Protein abundance in human A549 lung carcinoma cells 4 hours into vehicle treatment (rows 1–223 of 5375)

A549 is a human lung adenocarcinoma cell line with epithelial features. These cells were the early control in a time course comparing deuterium-depleted water with two anticancer drugs. They were grown in ordinary-water medium and given the drug vehicle for 4 hours.

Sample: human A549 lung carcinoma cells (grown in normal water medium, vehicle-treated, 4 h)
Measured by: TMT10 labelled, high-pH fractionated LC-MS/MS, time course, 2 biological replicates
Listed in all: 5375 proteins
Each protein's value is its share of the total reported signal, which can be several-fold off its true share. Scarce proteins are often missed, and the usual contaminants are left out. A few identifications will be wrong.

| gene | protein id | name | abundance (%) |
| --- | --- | --- | --- |
| AHNAK | Q09666 | Neuroblast differentiation-associated protein AHNAK | 0.77 |
| PLEC | Q15149 | Plectin | 0.7 |
| FLNB | O75369 | Filamin-B | 0.5 |
| FLNA | P21333 | Filamin-A | 0.5 |
| DYNC1H1 | Q14204 | Cytoplasmic dynein 1 heavy chain 1 | 0.42 |
| MYH9 | P35579 | Myosin-9 | 0.42 |
| SPTAN1 | Q13813 | Spectrin alpha chain, non-erythrocytic 1 | 0.39 |
| PRKDC | P78527 | DNA-dependent protein kinase catalytic subunit | 0.39 |
| KRT8 | P05787 | Keratin, type II cytoskeletal 8 | 0.36 |
| HSP90AB1/HSP90AB3P | P08238 | Heat shock protein HSP 90-beta | 0.31 |
| VIM | P08670 | Vimentin | 0.3 |
| ACTN4 | O43707 | Alpha-actinin-4 | 0.3 |
| PKM | P14618 | Pyruvate kinase PKM | 0.29 |
| AHNAK2 | Q8IVF2 | Protein AHNAK2 | 0.28 |
| MYOF | Q9NZM1 | Myoferlin | 0.28 |
| SPTBN1 | Q01082 | Spectrin beta chain, non-erythrocytic 1 | 0.28 |
| KRT18 | P05783 | Keratin, type I cytoskeletal 18 | 0.27 |
| ANXA2/ANXA2P2 | P07355 | Annexin A2 | 0.26 |
| ACTB | P60709 | Actin, cytoplasmic 1 | 0.26 |
| NCL | P19338 | Nucleolin | 0.25 |
| MAP1B | P46821 | Microtubule-associated protein 1B | 0.25 |
| ALDH1A1 | P00352 | Aldehyde dehydrogenase 1A1 | 0.25 |
| FASN | P49327 | Fatty acid synthase | 0.24 |
| TLN1 | Q9Y490 | Talin-1 | 0.24 |
| VCL | P18206 | Vinculin | 0.23 |
| GAPDH | P04406 | Glyceraldehyde-3-phosphate dehydrogenase | 0.23 |
| ENO1 | P06733 | Alpha-enolase | 0.21 |
| TUBB4B | P68371 | Tubulin beta-4B chain | 0.21 |
| CLTC | Q00610 | Clathrin heavy chain 1 | 0.2 |
| EEF2 | P13639 | Elongation factor 2 | 0.2 |
| G6PD | P11413 | Glucose-6-phosphate 1-dehydrogenase | 0.2 |
| RRBP1 | Q9P2E9 | Ribosome-binding protein 1 | 0.19 |
| KRT7 | P08729 | Keratin, type II cytoskeletal 7 | 0.19 |
| HSPA8 | P11142 | Heat shock cognate 71 kDa protein | 0.19 |
| MKI67 | P46013 | Proliferation marker protein Ki-67 | 0.19 |
| ACLY | P53396 | ATP-citrate synthase | 0.19 |
| TOP2A | P11388 | DNA topoisomerase 2-alpha | 0.19 |
| EEF1A1/EEF1A1P5 | P68104 | Elongation factor 1-alpha 1 | 0.18 |
| LMNA | P02545 | Prelamin-A/C | 0.18 |
| HSPA4 | P34932 | Heat shock 70 kDa protein 4 | 0.18 |
| GCN1 | Q92616 | Stalled ribosome sensor GCN1 | 0.17 |
| HSP90B1 | P14625 | Endoplasmin | 0.17 |
| LRPPRC | P42704 | Leucine-rich PPR motif-containing protein, mitochondrial | 0.17 |
| IQGAP1 | P46940 | Ras GTPase-activating-like protein IQGAP1 | 0.17 |
| MAP4 | P27816 | Microtubule-associated protein 4 | 0.17 |
| STIP1 | P31948 | Stress-induced-phosphoprotein 1 | 0.17 |
| RANBP2 | P49792 | E3 SUMO-protein ligase RanBP2 | 0.16 |
| MSN | P26038 | Moesin | 0.16 |
| SNRNP200 | O75643 | U5 small nuclear ribonucleoprotein 200 kDa helicase | 0.16 |
| HSPD1 | P10809 | 60 kDa heat shock protein, mitochondrial | 0.16 |
| HSPA9 | P38646 | Stress-70 protein, mitochondrial | 0.16 |
| PRPF8 | Q6P2Q9 | Pre-mRNA-processing-splicing factor 8 | 0.15 |
| TUBA1C | Q9BQE3 | Tubulin alpha-1C chain | 0.15 |
| TCOF1 | Q13428 | Treacle protein | 0.15 |
| TPR | P12270 | Nucleoprotein TPR | 0.15 |
| EPRS1 | P07814 | Bifunctional glutamate/proline--tRNA ligase | 0.15 |
| HNRNPU | Q00839 | Heterogeneous nuclear ribonucleoprotein U | 0.15 |
| AKR1B10 | O60218 | Aldo-keto reductase family 1 member B10 | 0.14 |
| ALDOA | P04075 | Fructose-bisphosphate aldolase A | 0.14 |
| P4HB | P07237 | Protein disulfide-isomerase | 0.14 |
| CCT8 | P50990 | T-complex protein 1 subunit theta | 0.14 |
| KTN1 | Q86UP2 | Kinectin | 0.14 |
| DHX9 | Q08211 | ATP-dependent RNA helicase A | 0.14 |
| EIF4G1 | Q04637 | Eukaryotic translation initiation factor 4 gamma 1 | 0.14 |
| ATP2A2 | P16615 | Sarcoplasmic/endoplasmic reticulum calcium ATPase 2 | 0.13 |
| H1-4 | P10412 | Histone H1.4 | 0.13 |
| NUMA1 | Q14980 | Nuclear mitotic apparatus protein 1 | 0.13 |
| TKT | P29401 | Transketolase | 0.13 |
| HSP90AA1 | P07900 | Heat shock protein HSP 90-alpha | 0.13 |
| MTHFD1 | P11586 | C-1-tetrahydrofolate synthase, cytoplasmic | 0.13 |
| GPI | P06744 | Glucose-6-phosphate isomerase | 0.13 |
| LDHA | P00338 | L-lactate dehydrogenase A chain | 0.13 |
| ANXA1 | P04083 | Annexin A1 | 0.13 |
| VCP | P55072 | Transitional endoplasmic reticulum ATPase | 0.13 |
| DDX3X | O00571 | ATP-dependent RNA helicase DDX3X | 0.13 |
| SMC3 | Q9UQE7 | Structural maintenance of chromosomes protein 3 | 0.13 |
| YWHAE | P62258 | 14-3-3 protein epsilon | 0.13 |
| PDIA3 | P30101 | Protein disulfide-isomerase A3 | 0.12 |
| HNRNPM | P52272 | Heterogeneous nuclear ribonucleoprotein M | 0.12 |
| PLS3 | P13797 | Plastin-3 | 0.12 |
| NOLC1 | Q14978 | Nucleolar and coiled-body phosphoprotein 1 | 0.12 |
| KIF5B | P33176 | Kinesin-1 heavy chain | 0.12 |
| HSPH1 | Q92598 | Heat shock protein 105 kDa | 0.12 |
| EIF3A | Q14152 | Eukaryotic translation initiation factor 3 subunit A | 0.12 |
| PARP1 | P09874 | Poly [ADP-ribose] polymerase 1 | 0.12 |
| AARS1 | P49588 | Alanine--tRNA ligase, cytoplasmic | 0.12 |
| PGD | P52209 | 6-phosphogluconate dehydrogenase, decarboxylating | 0.12 |
| RNF213 | Q63HN8 | E3 ubiquitin-protein ligase RNF213 | 0.12 |
| CANX | P27824 | Calnexin | 0.11 |
| RPL3 | P39023 | Large ribosomal subunit protein uL3 | 0.11 |
| HSPA5 | P11021 | Endoplasmic reticulum chaperone BiP | 0.11 |
| PRDX1 | Q06830 | Peroxiredoxin-1 | 0.11 |
| UBR4 | Q5T4S7 | E3 ubiquitin-protein ligase UBR4 | 0.11 |
| AKR1C3 | P42330 | Aldo-keto reductase family 1 member C3 | 0.11 |
| PABPC1 | P11940 | Polyadenylate-binding protein 1 | 0.11 |
| CKAP5 | Q14008 | Cytoskeleton-associated protein 5 | 0.11 |
| H2BC14/H2BC15/H2BC9/… | Q99879 | Histone H2B type 1-M | 0.11 |
| CAD | P27708 | Multifunctional protein CAD | 0.11 |
| TPI1 | P60174 | Triosephosphate isomerase | 0.11 |
| SUPT16H | Q9Y5B9 | FACT complex subunit SPT16 | 0.11 |
| PGK1 | P00558 | Phosphoglycerate kinase 1 | 0.11 |
| MYO1B | O43795 | Unconventional myosin-Ib | 0.11 |
| MYH10 | P35580 | Myosin-10 | 0.11 |
| LMNB1 | P20700 | Lamin-B1 | 0.11 |
| ANXA4 | P09525 | Annexin A4 | 0.11 |
| MACF1 | Q9UPN3 | Microtubule-actin cross-linking factor 1, isoforms 1/2/3/4/5 | 0.11 |
| MATR3 | P43243 | Matrin-3 | 0.11 |
| IMMT | Q16891 | MICOS complex subunit MIC60 | 0.1 |
| PFN1 | P07737 | Profilin-1 | 0.1 |
| ILF3 | Q12906 | Interleukin enhancer-binding factor 3 | 0.1 |
| HADHA | P40939 | Trifunctional enzyme subunit alpha, mitochondrial | 0.1 |
| PDCD6IP | Q8WUM4 | Programmed cell death 6-interacting protein | 0.1 |
| ATP5F1A | P25705 | ATP synthase F(1) complex subunit alpha, mitochondrial | 0.1 |
| CCT5 | P48643 | T-complex protein 1 subunit epsilon | 0.1 |
| EIF5B | O60841 | Eukaryotic translation initiation factor 5B | 0.1 |
| CFL1 | P23528 | Cofilin-1 | 0.1 |
| DDX21 | Q9NR30 | Nucleolar RNA helicase 2 | 0.1 |
| SMC2 | O95347 | Structural maintenance of chromosomes protein 2 | 0.1 |
| TAGLN2 | P37802 | Transgelin-2 | 0.1 |
| COPA | P53621 | Coatomer subunit alpha | 0.1 |
| CALR | P27797 | Calreticulin | 0.1 |
| ROCK2 | O75116 | Rho-associated protein kinase 2 | 0.1 |
| UGDH | O60701 | UDP-glucose 6-dehydrogenase | 0.1 |
| EZR | P15311 | Ezrin | 0.1 |
| CAST | P20810 | Calpastatin | 0.099 |
| HNRNPC | P07910 | Heterogeneous nuclear ribonucleoproteins C1/C2 | 0.099 |
| HEATR1 | Q9H583 | HEAT repeat-containing protein 1 | 0.099 |
| AKR1B1 | P15121 | Aldo-keto reductase family 1 member B1 | 0.098 |
| UBA1 | P22314 | Ubiquitin-like modifier-activating enzyme 1 | 0.098 |
| HUWE1 | Q7Z6Z7 | E3 ubiquitin-protein ligase HUWE1 | 0.097 |
| SMC4 | Q9NTJ3 | Structural maintenance of chromosomes protein 4 | 0.097 |
| HNRNPA2B1 | P22626 | Heterogeneous nuclear ribonucleoproteins A2/B1 | 0.097 |
| SSB | P05455 | Lupus La protein | 0.096 |
| ACACA | Q13085 | Acetyl-CoA carboxylase 1 | 0.096 |
| ACTN1 | P12814 | Alpha-actinin-1 | 0.096 |
| FKBP4 | Q02790 | Peptidyl-prolyl cis-trans isomerase FKBP4 | 0.095 |
| IDH1 | O75874 | Isocitrate dehydrogenase [NADP] cytoplasmic | 0.095 |
| SMC1A | Q14683 | Structural maintenance of chromosomes protein 1A | 0.095 |
| CCT4 | P50991 | T-complex protein 1 subunit delta | 0.095 |
| SFPQ | P23246 | Splicing factor, proline- and glutamine-rich | 0.095 |
| DSP | P15924 | Desmoplakin | 0.094 |
| PPIA | P62937 | Peptidyl-prolyl cis-trans isomerase A | 0.094 |
| XRCC6 | P12956 | X-ray repair cross-complementing protein 6 | 0.094 |
| RACK1 | P63244 | Small ribosomal subunit protein RACK1 | 0.093 |
| LASP1 | Q14847 | LIM and SH3 domain protein 1 | 0.093 |
| H4C1 | P62805 | Histone H4 | 0.093 |
| PDIA4 | P13667 | Protein disulfide-isomerase A4 | 0.092 |
| DPYSL2 | Q16555 | Dihydropyrimidinase-related protein 2 | 0.091 |
| ITGB1 | P05556 | Integrin beta-1 | 0.091 |
| TJP1 | Q07157 | Tight junction protein 1 | 0.091 |
| EIF4A1 | P60842 | Eukaryotic initiation factor 4A-I | 0.091 |
| RPS3 | P23396 | Small ribosomal subunit protein uS3 | 0.09 |
| CHD4 | Q14839 | Chromodomain-helicase-DNA-binding protein 4 | 0.09 |
| MCM3 | P25205 | DNA replication licensing factor MCM3 | 0.09 |
| HNRNPK | P61978 | Heterogeneous nuclear ribonucleoprotein K | 0.09 |
| CCT3 | P49368 | T-complex protein 1 subunit gamma | 0.09 |
| PA2G4 | Q9UQ80 | Proliferation-associated protein 2G4 | 0.088 |
| MYO1C | O00159 | Unconventional myosin-Ic | 0.087 |
| H3C15/H3-4/H3C1 | Q71DI3 | Histone H3.2 | 0.087 |
| SND1 | Q7KZF4 | Staphylococcal nuclease domain-containing protein 1 | 0.087 |
| DDX46 | Q7L014 | Probable ATP-dependent RNA helicase DDX46 | 0.087 |
| PSMD2 | Q13200 | 26S proteasome non-ATPase regulatory subunit 2 | 0.086 |
| VDAC1 | P21796 | Non-selective voltage-gated ion channel VDAC1 | 0.086 |
| ATP1A1 | P05023 | Sodium/potassium-transporting ATPase subunit alpha-1 | 0.086 |
| CSDE1 | O75534 | Cold shock domain-containing protein E1 | 0.086 |
| LDHB | P07195 | L-lactate dehydrogenase B chain | 0.086 |
| DDX17 | Q92841 | Probable ATP-dependent RNA helicase DDX17 | 0.085 |
| LARS1 | Q9P2J5 | Leucine--tRNA ligase, cytoplasmic | 0.085 |
| CAND1 | Q86VP6 | Cullin-associated NEDD8-dissociated protein 1 | 0.085 |
| RAD50 | Q92878 | DNA repair protein RAD50 | 0.085 |
| XRCC5 | P13010 | X-ray repair cross-complementing protein 5 | 0.085 |
| EEF1G | P26641 | Elongation factor 1-gamma | 0.085 |
| MCM6 | Q14566 | DNA replication licensing factor MCM6 | 0.085 |
| HDLBP | Q00341 | Vigilin | 0.085 |
| USP9X | Q93008 | Ubiquitin carboxyl-terminal hydrolase 9X | 0.085 |
| ATIC | P31939 | Bifunctional purine biosynthesis protein ATIC | 0.085 |
| PYGB | P11216 | Glycogen phosphorylase, brain form | 0.085 |
| GANAB | Q14697 | Neutral alpha-glucosidase AB | 0.084 |
| PFAS | O15067 | Phosphoribosylformylglycinamidine synthase | 0.084 |
| SEPTIN9 | Q9UHD8 | Septin-9 | 0.083 |
| NPM1 | P06748 | Nucleophosmin | 0.083 |
| DNAJC7 | Q99615 | DnaJ homolog subfamily C member 7 | 0.083 |
| GDI2 | P50395 | Rab GDP dissociation inhibitor beta | 0.083 |
| EGFR | P00533 | Epidermal growth factor receptor | 0.083 |
| CCT2 | P78371 | T-complex protein 1 subunit beta | 0.082 |
| MYBBP1A | Q9BQG0 | Myb-binding protein 1A | 0.082 |
| NQO1 | P15559 | NAD(P)H dehydrogenase [quinone] 1 | 0.082 |
| RPL4 | P36578 | Large ribosomal subunit protein uL4 | 0.082 |
| TRIM28 | Q13263 | Transcription intermediary factor 1-beta | 0.082 |
| EIF4G2 | P78344 | Eukaryotic translation initiation factor 4 gamma 2 | 0.081 |
| SPAG9 | O60271 | C-Jun-amino-terminal kinase-interacting protein 4 | 0.081 |
| CKAP4 | Q07065 | Cytoskeleton-associated protein 4 | 0.081 |
| YARS1 | P54577 | Tyrosine--tRNA ligase, cytoplasmic | 0.081 |
| TFRC | P02786 | Transferrin receptor protein 1 | 0.081 |
| SF3B3 | Q15393 | Splicing factor 3B subunit 3 | 0.081 |
| IARS1 | P41252 | Isoleucine--tRNA ligase, cytoplasmic | 0.081 |
| DARS1 | P14868 | Aspartate--tRNA ligase, cytoplasmic | 0.081 |
| SLC3A2 | P08195 | Amino acid transporter heavy chain SLC3A2 | 0.08 |
| USP5 | P45974 | Ubiquitin carboxyl-terminal hydrolase 5 | 0.08 |
| ALDH3A1 | P30838 | Aldehyde dehydrogenase, dimeric NADP-preferring | 0.08 |
| NUP93 | Q8N1F7 | Nuclear pore complex protein Nup93 | 0.08 |
| NASP | P49321 | Nuclear autoantigenic sperm protein | 0.08 |
| TALDO1 | P37837 | Transaldolase | 0.08 |
| SYNCRIP | O60506 | Heterogeneous nuclear ribonucleoprotein Q | 0.08 |
| UBA2 | Q9UBT2 | SUMO-activating enzyme subunit 2 | 0.08 |
| NONO | Q15233 | Non-POU domain-containing octamer-binding protein | 0.08 |
| ASPH | Q12797 | Aspartyl/asparaginyl beta-hydroxylase | 0.079 |
| CTNNA1 | P35221 | Catenin alpha-1 | 0.079 |
| DDB1 | Q16531 | DNA damage-binding protein 1 | 0.079 |
| MDH2 | P40926 | Malate dehydrogenase, mitochondrial | 0.079 |
| CCT6A | P40227 | T-complex protein 1 subunit zeta | 0.079 |
| MSH2 | P43246 | DNA mismatch repair protein Msh2 | 0.079 |
| MCM4 | P33991 | DNA replication licensing factor MCM4 | 0.079 |
| PRRC2C | Q9Y520 | Protein PRRC2C | 0.079 |
| NME2 | P22392 | Nucleoside diphosphate kinase B | 0.078 |
| USP7 | Q93009 | Ubiquitin carboxyl-terminal hydrolase 7 | 0.078 |
| SMARCA5 | O60264 | SWI/SNF-related matrix-associated actin-dependent regulator of chromatin subfamily A member 5 | 0.078 |
| THRAP3 | Q9Y2W1 | Thyroid hormone receptor-associated protein 3 | 0.078 |
| CSE1L | P55060 | Exportin-2 | 0.078 |
| RPS3A | P61247 | Small ribosomal subunit protein eS1 | 0.078 |
| PSMD3 | O43242 | 26S proteasome non-ATPase regulatory subunit 3 | 0.077 |
| GFPT1 | Q06210 | Glutamine--fructose-6-phosphate aminotransferase [isomerizing] 1 | 0.077 |
| KPNB1 | Q14974 | Importin subunit beta-1 | 0.077 |

Large scaffold and cytoskeletal proteins (AHNAK, plectin, filamins, dynein heavy chain) dominate. Keratins 7, 8 and 18 confirm the epithelial character, alongside vimentin. Proliferation proteins such as Ki-67 and topoisomerase 2-alpha rank high, as expected for growing cultures.